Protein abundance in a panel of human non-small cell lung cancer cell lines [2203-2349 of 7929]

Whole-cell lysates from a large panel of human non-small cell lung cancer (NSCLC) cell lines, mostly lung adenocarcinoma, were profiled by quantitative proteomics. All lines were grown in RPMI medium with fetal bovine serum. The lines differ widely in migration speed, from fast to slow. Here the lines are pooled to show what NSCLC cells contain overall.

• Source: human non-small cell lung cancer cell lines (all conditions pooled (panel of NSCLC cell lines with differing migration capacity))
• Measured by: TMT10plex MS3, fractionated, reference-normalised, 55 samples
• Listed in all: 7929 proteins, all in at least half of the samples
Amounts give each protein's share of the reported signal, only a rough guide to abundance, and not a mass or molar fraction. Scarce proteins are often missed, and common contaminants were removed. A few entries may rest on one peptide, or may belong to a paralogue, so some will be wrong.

gene,protein_id,name,abundance (ppm),seen_in
SNRPA,P09012,U1 small nuclear ribonucleoprotein A,64,55/55
UFM1,P61960,Ubiquitin-fold modifier 1,64,55/55
ANKRD28,O15084,Serine/threonine-protein phosphatase 6 regulatory ankyrin repeat subunit A,64,55/55
SNRNP27,Q8WVK2,U4/U6.U5 small nuclear ribonucleoprotein 27 kDa protein,64,55/55
MYG1,Q9HB07,MYG1 exonuclease,64,55/55
CFAP20,Q9Y6A4,Cilia- and flagella-associated protein 20,64,55/55
DYNLT1,P63172,Dynein light chain Tctex-type 1,64,55/55
PAWR,Q96IZ0,PRKC apoptosis WT1 regulator protein,64,55/55
STAM2,O75886,Signal transducing adapter molecule 2,64,55/55
SERPINB9,P50453,Serpin B9,64,55/55
RASA1,P20936,Ras GTPase-activating protein 1,64,55/55
MAP1S,Q66K74,Microtubule-associated protein 1S,64,55/55
PRKCA,P17252,Protein kinase C alpha type,64,55/55
PCF11,O94913,Pre-mRNA cleavage complex 2 protein Pcf11,64,55/55
PELP1,Q8IZL8,"Proline-, glutamic acid- and leucine-rich protein 1",64,55/55
GIT1,Q9Y2X7,ARF GTPase-activating protein GIT1,64,55/55
KIF2C,Q99661,Kinesin-like protein KIF2C,63,55/55
MYO1D,O94832,Unconventional myosin-Id,63,55/55
TACC3,Q9Y6A5,Transforming acidic coiled-coil-containing protein 3,63,55/55
UFC1,Q9Y3C8,Ubiquitin-fold modifier-conjugating enzyme 1,63,55/55
CAV1,Q03135,Caveolin-1,63,55/55
PGM2L1,Q6PCE3,"Glucose 1,6-bisphosphate synthase",63,55/55
NIPBL,Q6KC79,Nipped-B-like protein,63,55/55
RAB5B,P61020,Ras-related protein Rab-5B,63,55/55
DCUN1D1,Q96GG9,DCN1-like protein 1,63,55/55
RAVER1,Q8IY67,Ribonucleoprotein PTB-binding 1,63,55/55
ACSS2,Q9NR19,"Acetyl-coenzyme A synthetase, cytoplasmic",63,55/55
SUGP2,Q8IX01,SURP and G-patch domain-containing protein 2,63,55/55
PPP3R1,P63098,Calcineurin subunit B type 1,63,55/55
NOL10,Q9BSC4,Nucleolar protein 10,63,55/55
TNFAIP2,Q03169,Tumor necrosis factor alpha-induced protein 2,63,55/55
HLA-A,P04439,"HLA class I histocompatibility antigen, A alpha chain",63,55/55
TOM1L1,O75674,TOM1-like protein 1,63,55/55
TSR1,Q2NL82,Pre-rRNA-processing protein TSR1 homolog,63,55/55
PEPD,P12955,Xaa-Pro dipeptidase,63,55/55
RABEP1,Q15276,Rab GTPase-binding effector protein 1,62,55/55
PPP4R3A,Q6IN85,Serine/threonine-protein phosphatase 4 regulatory subunit 3A,62,55/55
PSMG2,Q969U7,Proteasome assembly chaperone 2,62,55/55
DIS3,Q9Y2L1,Exosome complex exonuclease RRP44,62,55/55
DPY30,Q9C005,Protein dpy-30 homolog,62,47/55
SUPV3L1,Q8IYB8,"ATP-dependent RNA helicase SUPV3L1, mitochondrial",62,55/55
DNAJB11,Q9UBS4,DnaJ homolog subfamily B member 11,62,55/55
ATG16L1,Q676U5,Autophagy-related protein 16-1,62,55/55
RAB14,P61106,Ras-related protein Rab-14,62,55/55
NACC1,Q96RE7,Nucleus accumbens-associated protein 1,62,55/55
ACADSB,P45954,"Short/branched chain specific acyl-CoA dehydrogenase, mitochondrial",62,55/55
SEC22B,O75396,Vesicle-trafficking protein SEC22b,62,55/55
SLC25A22,Q9H936,Mitochondrial glutamate carrier 1,62,55/55
ZMYND8,Q9ULU4,MYND-type zinc finger-containing chromatin reader ZMYND8,62,55/55
TMF1,P82094,TATA element modulatory factor,62,55/55
TBC1D9B,Q66K14,TBC1 domain family member 9B,62,55/55
RPS26P11,Q5JNZ5,Putative ribosomal protein eS26-like,61,55/55
LRSAM1,Q6UWE0,E3 ubiquitin-protein ligase LRSAM1,61,55/55
PPFIA1,Q13136,Liprin-alpha-1,61,55/55
RMDN3,Q96TC7,Regulator of microtubule dynamics protein 3,61,55/55
SEH1L,Q96EE3,Nucleoporin SEH1,61,55/55
WASHC5,Q12768,WASH complex subunit 5,61,55/55
IWS1,Q96ST2,Protein IWS1 homolog,61,55/55
VPS33A,Q96AX1,Vacuolar protein sorting-associated protein 33A,61,55/55
PTPN6,P29350,Tyrosine-protein phosphatase non-receptor type 6,61,55/55
MTX2,O75431,Metaxin-2,61,55/55
MDP1,Q86V88,Magnesium-dependent phosphatase 1,61,55/55
MAP2K4,P45985,Dual specificity mitogen-activated protein kinase kinase 4,61,55/55
RPA2,P15927,Replication protein A 32 kDa subunit,61,55/55
RPL27A,P46776,Large ribosomal subunit protein uL15,61,55/55
SPINT1,O43278,Kunitz-type protease inhibitor 1,61,55/55
MOB1B,Q7L9L4,MOB kinase activator 1B,61,55/55
FKBP2,P26885,Peptidyl-prolyl cis-trans isomerase FKBP2,61,55/55
PPM1B,O75688,Protein phosphatase 1B,61,55/55
ARF6,P62330,ADP-ribosylation factor 6,61,55/55
PRPF38B,Q5VTL8,Pre-mRNA-splicing factor 38B,60,55/55
CTH,P32929,Cystathionine gamma-lyase,60,55/55
DTX3L,Q8TDB6,E3 ubiquitin-protein ligase DTX3L,60,55/55
SEC14L2,O76054,SEC14-like protein 2,60,55/55
SSR1,P43307,Translocon-associated protein subunit alpha,60,55/55
NHLRC2,Q8NBF2,NHL repeat-containing protein 2,60,55/55
MAPK3,P27361,Mitogen-activated protein kinase 3,60,55/55
TIGAR,Q9NQ88,"Fructose-2,6-bisphosphatase TIGAR",60,55/55
THOC2,Q8NI27,THO complex subunit 2,60,55/55
GMDS,O60547,"GDP-mannose 4,6 dehydratase",60,55/55
MEAK7,Q6P9B6,MTOR-associated protein MEAK7,60,55/55
MRRF,Q96E11,"Ribosome-recycling factor, mitochondrial",60,55/55
WIPF2,Q8TF74,WAS/WASL-interacting protein family member 2,60,55/55
REL,Q04864,Proto-oncogene c-Rel,60,55/55
PAK4,O96013,Serine/threonine-protein kinase PAK 4,60,55/55
MAP7D3,Q8IWC1,MAP7 domain-containing protein 3,60,55/55
CSNK1A1L,Q8N752,Casein kinase I isoform alpha-like,60,55/55
MYO9B,Q13459,Unconventional myosin-IXb,60,55/55
TCEAL4,Q96EI5,Transcription elongation factor A protein-like 4,60,55/55
THOC5,Q13769,THO complex subunit 5,59,55/55
RRAS,P10301,Ras-related protein R-Ras,59,55/55
RNPS1,Q15287,RNA-binding protein with serine-rich domain 1,59,55/55
WDR77,Q9BQA1,Methylosome protein WDR77,59,55/55
HTT,P42858,Huntingtin,59,55/55
PAAF1,Q9BRP4,Proteasomal ATPase-associated factor 1,59,55/55
NUP88,Q99567,Nuclear pore complex protein Nup88,59,55/55
EGLN1,Q9GZT9,Egl nine homolog 1,59,55/55
MRPS25,P82663,Small ribosomal subunit protein mS25,59,55/55
EXOC4,Q96A65,Exocyst complex component 4,59,55/55
POGZ,Q7Z3K3,Pogo transposable element with ZNF domain,59,55/55
HARS2,P49590,"Histidine--tRNA ligase, mitochondrial",59,55/55
IKBKG,Q9Y6K9,NF-kappa-B essential modulator,59,55/55
HPCA,P84074,Neuron-specific calcium-binding protein hippocalcin,59,55/55
YY1,P25490,Transcriptional repressor protein YY1,58,55/55
RAPH1,Q70E73,Ras-associated and pleckstrin homology domains-containing protein 1,58,55/55
OARD1,Q9Y530,ADP-ribose glycohydrolase OARD1,58,55/55
CCDC25,Q86WR0,Coiled-coil domain-containing protein 25,58,55/55
POLDIP2,Q9Y2S7,Polymerase delta-interacting protein 2,58,55/55
DUS2,Q9NX74,tRNA-dihydrouridine(20) synthase [NAD(P)+]-like,58,55/55
YTHDC1,Q96MU7,YTH domain-containing protein 1,58,55/55
PLD3,Q8IV08,5'-3' exonuclease PLD3,58,55/55
RBMS1,P29558,"RNA-binding motif, single-stranded-interacting protein 1",58,55/55
ATL3,Q6DD88,Atlastin-3,58,55/55
GALK1,P51570,Galactokinase,58,55/55
OCIAD1,Q9NX40,OCIA domain-containing protein 1,58,55/55
APPL1,Q9UKG1,DCC-interacting protein 13-alpha,58,55/55
MAP1A,P78559,Microtubule-associated protein 1A,58,55/55
CRYZL1,O95825,Quinone oxidoreductase-like protein 1,58,55/55
RSU1,Q15404,Ras suppressor protein 1,58,55/55
MRPS27,Q92552,Small ribosomal subunit protein mS27,58,55/55
AARS2,Q5JTZ9,"Alanine--tRNA ligase, mitochondrial",58,55/55
ADAM9,Q13443,Disintegrin and metalloproteinase domain-containing protein 9,58,55/55
AP3S1,Q92572,AP-3 complex subunit sigma-1,58,55/55
ZFYVE16,Q7Z3T8,Zinc finger FYVE domain-containing protein 16,58,55/55
AP1M1,Q9BXS5,AP-1 complex subunit mu-1,58,55/55
PPP2R5D,Q14738,Serine/threonine-protein phosphatase 2A 56 kDa regulatory subunit delta isoform,58,55/55
PARN,O95453,Poly(A)-specific ribonuclease PARN,58,55/55
ESYT2,A0FGR8,Extended synaptotagmin-2,58,55/55
POLR2F,P61218,"DNA-directed RNA polymerases I, II, and III subunit RPABC2",58,55/55
METTL3,Q86U44,N(6)-adenosine-methyltransferase catalytic subunit METTL3,58,55/55
MEMO1,Q9Y316,Protein MEMO1,58,55/55
PRRC2B,Q5JSZ5,Protein PRRC2B,57,55/55
EEF1E1,O43324,Eukaryotic translation elongation factor 1 epsilon-1,57,55/55
PHKB,Q93100,Phosphorylase b kinase regulatory subunit beta,57,55/55
DAP3,P51398,Small ribosomal subunit protein mS29,57,55/55
TRIM33,Q9UPN9,E3 ubiquitin-protein ligase TRIM33,57,55/55
RRP8,O43159,Ribosomal RNA-processing protein 8,57,55/55
BLM,P54132,RecQ-like DNA helicase BLM,57,55/55
NOL7,Q9UMY1,U3 small nucleolar RNA-associated protein NOL7,57,55/55
POLD3,Q15054,DNA polymerase delta subunit 3,57,55/55
CASK,O14936,Peripheral plasma membrane protein CASK,57,55/55
CAVIN2,O95810,Caveolae-associated protein 2,57,55/55
DHX38,Q92620,Pre-mRNA-splicing factor ATP-dependent RNA helicase PRP16,57,55/55
TMX1,Q9H3N1,Thioredoxin-related transmembrane protein 1,57,55/55
NOSIP,Q9Y314,Nitric oxide synthase-interacting protein,57,55/55
YBX3,P16989,Y-box-binding protein 3,57,55/55
CMC1,Q7Z7K0,COX assembly mitochondrial protein homolog,57,55/55